# Bacteroides thetaiotaomicron Flavodoxin (BT_0517)

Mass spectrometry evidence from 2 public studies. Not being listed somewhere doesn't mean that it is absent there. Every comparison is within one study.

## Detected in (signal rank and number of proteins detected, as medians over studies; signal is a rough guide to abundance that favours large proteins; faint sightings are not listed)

  cultured cells [no. 190 of 1700 (2 studies, 96 to 280)]

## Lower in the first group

  Bacteroides thetaiotaomicron VPI-5482 cultures in minimal medium | egg-white protein vs glucose as sole carbon source | 2.9-fold (n=3)
  Bacteroides thetaiotaomicron VPI-5482 cultures in minimal medium | mucin vs glucose as sole carbon source | 2.6-fold (n=3)
  Bacteroides thetaiotaomicron VPI-5482 cultures in minimal medium | soy protein vs glucose as sole carbon source | 3-fold (n=3)
  Bacteroides thetaiotaomicron VPI-5482 cultures in minimal medium | yeast protein vs glucose as sole carbon source | 3.5-fold (n=3)